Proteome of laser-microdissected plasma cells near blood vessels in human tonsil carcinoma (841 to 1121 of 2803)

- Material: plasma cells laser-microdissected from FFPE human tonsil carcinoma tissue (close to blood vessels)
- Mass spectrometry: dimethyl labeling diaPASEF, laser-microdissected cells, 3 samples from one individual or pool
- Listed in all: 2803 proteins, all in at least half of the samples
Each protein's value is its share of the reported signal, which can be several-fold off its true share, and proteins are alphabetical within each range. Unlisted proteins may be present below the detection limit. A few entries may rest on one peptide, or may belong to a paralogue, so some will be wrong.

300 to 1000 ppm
ACAA2 (3-ketoacyl-CoA thiolase, mitochondrial); AIFM1 (Apoptosis-inducing factor 1, mitochondrial); AK1 (Adenylate kinase isoenzyme 1); AKR1C1 (Aldo-keto reductase family 1 member C1); ANKRD44 (Serine/threonine-protein phosphatase 6 regulatory ankyrin repeat subunit B); APMAP (Adipocyte plasma membrane-associated protein); ATP5MG (ATP synthase F(0) complex subunit g, mitochondrial); ATP5PD (ATP synthase peripheral stalk subunit d, mitochondrial).
BACC1 (BPTF-associated chromatin complex component 1); BICD2 (Protein bicaudal D homolog 2); CCT7 (T-complex protein 1 subunit eta); CHTOP (Chromatin target of PRMT1 protein); CLIP1 (CAP-Gly domain-containing linker protein 1); COL7A1 (Collagen alpha-1(VII) chain); CRNKL1 (Crooked neck-like protein 1); CSNK2A1 (Casein kinase II subunit alpha).
CST3 (Cystatin-C); DDX20 (Probable ATP-dependent RNA helicase DDX20); DDX3X (ATP-dependent RNA helicase DDX3X); DDX46 (Probable ATP-dependent RNA helicase DDX46); DNM2 (Dynamin-2); EIF3CL/EIF3C (Eukaryotic translation initiation factor 3 subunit C-like protein); EIF3I (Eukaryotic translation initiation factor 3 subunit I); EIF3K (Eukaryotic translation initiation factor 3 subunit K).
EMC2 (ER membrane protein complex subunit 2); ENSA (Alpha-endosulfine); ERAP1 (Endoplasmic reticulum aminopeptidase 1); FAM120A (Constitutive coactivator of PPAR-gamma-like protein 1); FUCA1 (Tissue alpha-L-fucosidase); GUSB (Beta-glucuronidase); HM13 (Signal peptide peptidase); HSPB1 (Heat shock protein beta-1).
IGLL5 (Immunoglobulin lambda-like polypeptide 5); IGLV9-49 (Immunoglobulin lambda variable 9-49); ILVBL (2-hydroxyacyl-CoA lyase 2); IMPA1 (Inositol monophosphatase 1); IQGAP1 (Ras GTPase-activating-like protein IQGAP1); KLC1 (Kinesin light chain 1); LTF (Lactotransferrin); LYN (Tyrosine-protein kinase Lyn).
MCCC2 (Methylcrotonoyl-CoA carboxylase beta chain, mitochondrial); MSI2 (RNA-binding protein Musashi homolog 2); MYH14 (Myosin-14); NDUFA9 (NADH dehydrogenase [ubiquinone] 1 alpha subcomplex subunit 9, mitochondrial); NOP56 (Nucleolar protein 56); NUCB2 (Nucleobindin-2); NUDC (Nuclear migration protein nudC); NUDT15 (Nucleotide triphosphate diphosphatase NUDT15).
NUDT21 (Cleavage and polyadenylation specificity factor subunit 5); PDXDC1 (Pyridoxal-dependent decarboxylase domain-containing protein 1); PGM3 (Phosphoacetylglucosamine mutase); PGRMC1 (Membrane-associated progesterone receptor component 1); PSMB10 (Proteasome subunit beta type-10); PSMB7 (Proteasome subunit beta type-7); PSMD2 (26S proteasome non-ATPase regulatory subunit 2); PYGB (Glycogen phosphorylase, brain form).
RAB27A (Ras-related protein Rab-27A); RAB3GAP1 (Rab3 GTPase-activating protein catalytic subunit); RHOA (Transforming protein RhoA); RPL35 (Large ribosomal subunit protein uL29); RPS15 (Small ribosomal subunit protein uS19); S100A10 (Protein S100-A10); SAE1 (SUMO-activating enzyme subunit 1); SAR1B (Small COPII coat GTPase SAR1B).
SARS1 (Serine--tRNA ligase, cytoplasmic); SDC1 (Syndecan-1); SEC24A (Protein transport protein Sec24A); SEC24C (Protein transport protein Sec24C); SHMT2 (Serine hydroxymethyltransferase, mitochondrial); SPIN1 (Spindlin-1); SRPRA (Signal recognition particle receptor subunit alpha); SRSF1 (Serine/arginine-rich splicing factor 1).
SRSF9 (Serine/arginine-rich splicing factor 9); TOMM40 (Mitochondrial import receptor subunit TOM40 homolog); TOMM70 (Mitochondrial import receptor subunit TOM70); TRAP1 (Heat shock protein 75 kDa, mitochondrial); TUBGCP3 (Gamma-tubulin complex component 3); U2SURP (U2 snRNP-associated SURP motif-containing protein); UBA2 (SUMO-activating enzyme subunit 2); UBA6 (Ubiquitin-like modifier-activating enzyme 6).
UBA7 (Ubiquitin-like modifier-activating enzyme 7); VAPA (Vesicle-associated membrane protein-associated protein A); XRN2 (5'-3' exoribonuclease 2); YWHAQ (14-3-3 protein theta).

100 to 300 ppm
AARSD1 (Alanyl-tRNA editing protein Aarsd1); ADAR (Double-stranded RNA-specific adenosine deaminase); AEBP1 (Adipocyte enhancer-binding protein 1); AHNAK (Neuroblast differentiation-associated protein AHNAK); AHSA1 (Activator of 90 kDa heat shock protein ATPase homolog 1); AK2 (Adenylate kinase 2, mitochondrial); ALDOC (Fructose-bisphosphate aldolase C); AP2A1 (AP-2 complex subunit alpha-1); ARHGEF2 (Rho guanine nucleotide exchange factor 2); ARL1 (ADP-ribosylation factor-like protein 1).
ATG7 (Ubiquitin-like modifier-activating enzyme ATG7); ATL3 (Atlastin-3); ATOX1 (Copper transport protein ATOX1); ATP13A1 (Endoplasmic reticulum transmembrane helix translocase); ATP5F1D (ATP synthase F(1) complex subunit delta, mitochondrial); ATP6V1B2 (V-type proton ATPase subunit B, brain isoform); AZGP1 (Zinc-alpha-2-glycoprotein); BAG6 (Large proline-rich protein BAG6); BAX (Apoptosis regulator BAX); CALU (Calumenin).
CCDC124 (Coiled-coil domain-containing protein 124); CCDC50 (Coiled-coil domain-containing protein 50); CCDC9 (Coiled-coil domain-containing protein 9); CCT3 (T-complex protein 1 subunit gamma); CELSR1 (Cadherin EGF LAG seven-pass G-type receptor 1); CHDH (Choline dehydrogenase, mitochondrial); COG6 (Conserved oligomeric Golgi complex subunit 6); COL12A1 (Collagen alpha-1(XII) chain); COL18A1 (Collagen alpha-1(XVIII) chain); COL5A1 (Collagen alpha-1(V) chain).
CORO7 (Coronin-7); CP (Ceruloplasmin); CPNE3 (Copine-3); CTNND1 (Catenin delta-1); CTSS (Cathepsin S); CUL4A (Cullin-4A); CYP27A1 (Sterol 26-hydroxylase, mitochondrial); DCK (Deoxycytidine kinase); DDB1 (DNA damage-binding protein 1); DGLUCY (D-glutamate cyclase, mitochondrial).
DLAT (Dihydrolipoyllysine-residue acetyltransferase component of pyruvate dehydrogenase complex, mitochondrial); DNAJC7 (DnaJ homolog subfamily C member 7); DPM3 (Dolichol-phosphate mannosyltransferase subunit 3); DPT (Dermatopontin); DYNC1H1 (Cytoplasmic dynein 1 heavy chain 1); ECHS1 (Enoyl-CoA hydratase, mitochondrial); EIF2A (Eukaryotic translation initiation factor 2A); EIF2S2 (Eukaryotic translation initiation factor 2 subunit 2); EIF3E (Eukaryotic translation initiation factor 3 subunit E); EIPR1 (EARP and GARP complex-interacting protein 1).
ELOB (Elongin-B); EMC6 (ER membrane protein complex subunit 6); EMD (Emerin); EML4 (Echinoderm microtubule-associated protein-like 4); ENO2 (Gamma-enolase); FBLN1 (Fibulin-1); FH (Fumarate hydratase, mitochondrial); FTH1 (Ferritin heavy chain); G6PD (Glucose-6-phosphate 1-dehydrogenase); GLUD1 (Glutamate dehydrogenase 1, mitochondrial).
GMFG/GMFB (Glia maturation factor gamma); GNA13 (Guanine nucleotide-binding protein subunit alpha-13); GOLGA2 (Golgin subfamily A member 2); GOT1 (Aspartate aminotransferase, cytoplasmic); GPKOW (G-patch domain and KOW motifs-containing protein); GSR (Glutathione reductase, mitochondrial); H1-10 (Histone H1.10); H6PD (GDH/6PGL endoplasmic bifunctional protein); HADHA (Trifunctional enzyme subunit alpha, mitochondrial); HCLS1 (Hematopoietic lineage cell-specific protein).
HDGF (Hepatoma-derived growth factor); HRG (Histidine-rich glycoprotein); HSD17B4 (Peroxisomal multifunctional enzyme type 2); IARS1 (Isoleucine--tRNA ligase, cytoplasmic); IGHV2-5 (Immunoglobulin heavy variable 2-5); ILF2 (Interleukin enhancer-binding factor 2); ILF3 (Interleukin enhancer-binding factor 3); IPO9 (Importin-9); ISCA2 (Iron-sulfur cluster assembly 2 homolog, mitochondrial); ISOC1 (Isochorismatase domain-containing protein 1).
ITGB1 (Integrin beta-1); ITGB4 (Integrin beta-4); JPT2 (Jupiter microtubule associated homolog 2); KARS1 (Lysine--tRNA ligase); KIFBP (KIF-binding protein); KLC3 (Kinesin light chain 3); KRAS (GTPase KRas); KRT16 (Keratin, type I cytoskeletal 16); LAMB3 (Laminin subunit beta-3); LDAH (Lipid droplet-associated hydrolase).
LIG1 (DNA ligase 1); LRRC59 (Leucine-rich repeat-containing protein 59); LUC7L3 (Luc7-like protein 3); MAGOH/MAGOHB (Protein mago nashi homolog); MAP4 (Microtubule-associated protein 4); MAP4K1 (Mitogen-activated protein kinase kinase kinase kinase 1); MCM7 (DNA replication licensing factor MCM7); MPG (DNA-3-methyladenine glycosylase); MRE11 (Double-strand break repair protein MRE11); MRPL3 (Large ribosomal subunit protein uL3m).
MRPS34 (Small ribosomal subunit protein mS34); MTA2 (Metastasis-associated protein MTA2); MYLK (Myosin light chain kinase, smooth muscle); NAA10 (N-alpha-acetyltransferase 10); NCEH1 (Neutral cholesterol ester hydrolase 1); NDUFB10 (NADH dehydrogenase [ubiquinone] 1 beta subcomplex subunit 10); NMT1 (Glycylpeptide N-tetradecanoyltransferase 1); NOLC1 (Nucleolar and coiled-body phosphoprotein 1); NOP58 (Nucleolar protein 58); NUP107 (Nuclear pore complex protein Nup107).
NUP88 (Nuclear pore complex protein Nup88); NUP98 (Nuclear pore complex protein Nup98-Nup96); OGDH (2-oxoglutarate dehydrogenase complex component E1); OGFR (Opioid growth factor receptor); PAFAH1B3 (Platelet-activating factor acetylhydrolase IB subunit alpha1); PDCD6IP (Programmed cell death 6-interacting protein); PDK3 ([Pyruvate dehydrogenase (acetyl-transferring)] kinase isozyme 3, mitochondrial); PDLIM5 (PDZ and LIM domain protein 5); PECAM1 (Platelet endothelial cell adhesion molecule); PGM2 (Phosphopentomutase).
PGM5 (Phosphoglucomutase-like protein 5); PMVK (Phosphomevalonate kinase); POLR2H (DNA-directed RNA polymerases I, II, and III subunit RPABC3); PPP1R12A (Protein phosphatase 1 regulatory subunit 12A); PPP1R18 (Phostensin); PRDX6 (Peroxiredoxin-6); PREP (Prolyl endopeptidase); PRKACA (cAMP-dependent protein kinase catalytic subunit alpha); PRKACB (cAMP-dependent protein kinase catalytic subunit beta); PRPF19 (Pre-mRNA-processing factor 19).
PRRC1 (Protein PRRC1); PSMB6 (Proteasome subunit beta type-6); PSMD1 (26S proteasome non-ATPase regulatory subunit 1); PSMD13 (26S proteasome non-ATPase regulatory subunit 13); PSMD3 (26S proteasome non-ATPase regulatory subunit 3); PSMD6 (26S proteasome non-ATPase regulatory subunit 6); PSMD8 (26S proteasome non-ATPase regulatory subunit 8); PTPN6 (Tyrosine-protein phosphatase non-receptor type 6); PTPRE (Receptor-type tyrosine-protein phosphatase epsilon); PUF60 (Poly(U)-binding-splicing factor PUF60).
PYM1 (Partner of Y14 and mago); RAB5C (Ras-related protein Rab-5C); RAB7A (Ras-related protein Rab-7a); RANBP3 (Ran-binding protein 3); RANGAP1 (Ran GTPase-activating protein 1); RAP2B (Ras-related protein Rap-2b); RCN1 (Reticulocalbin-1); RFC4 (Replication factor C subunit 4); RMDN3 (Regulator of microtubule dynamics protein 3); RPA1 (Replication protein A 70 kDa DNA-binding subunit).
RPL10 (Large ribosomal subunit protein uL16); RPL10A (Large ribosomal subunit protein uL1); RPL13A (Large ribosomal subunit protein uL13); RPL26 (Large ribosomal subunit protein uL24); RPL30 (Large ribosomal subunit protein eL30); RPL35A (Large ribosomal subunit protein eL33); RTF1 (RNA polymerase-associated protein RTF1 homolog); RTRAF (RNA transcription, translation and transport factor protein); RUVBL1 (RuvB-like 1); SDHB (Succinate dehydrogenase [ubiquinone] iron-sulfur subunit, mitochondrial).
SEC11A (Signal peptidase complex catalytic subunit SEC11A); SEPTIN11 (Septin-11); SEPTIN9 (Septin-9); SERPINH1 (Serpin H1); SFXN3 (Sideroflexin-3); SH3KBP1 (SH3 domain-containing kinase-binding protein 1); SIPA1 (Signal-induced proliferation-associated protein 1); SLC25A20 (Mitochondrial carnitine/acylcarnitine carrier protein); SMU1 (WD40 repeat-containing protein SMU1); SNAPIN (SNARE-associated protein Snapin).
SNRNP200 (U5 small nuclear ribonucleoprotein 200 kDa helicase); SNTB2 (Beta-2-syntrophin); SNX1 (Sorting nexin-1); SNX18 (Sorting nexin-18); SNX27 (Sorting nexin-27); SQOR (Sulfide:quinone oxidoreductase, mitochondrial); SRI (Sorcin); STAU1 (Double-stranded RNA-binding protein Staufen homolog 1); STOM (Stomatin); STOML2 (Stomatin-like protein 2, mitochondrial).
STX12 (Syntaxin-12); STX7 (Syntaxin-7); SUPT6H (Transcription elongation factor SPT6); TCEA1 (Transcription elongation factor A protein 1); TCP1 (T-complex protein 1 subunit alpha); TECR (Very-long-chain enoyl-CoA reductase); TFRC (Transferrin receptor protein 1); TIPRL (TIP41-like protein); TM9SF1 (Transmembrane 9 superfamily member 1); TPM3 (Tropomyosin alpha-3 chain).
TSFM (Elongation factor Ts, mitochondrial); TSTD1 (Thiosulfate:glutathione sulfurtransferase); UBXN4 (UBX domain-containing protein 4); UCHL5 (Ubiquitin carboxyl-terminal hydrolase isozyme L5); WDR82 (WD repeat-containing protein 82); WFS1 (Wolframin); YARS1 (Tyrosine--tRNA ligase, cytoplasmic).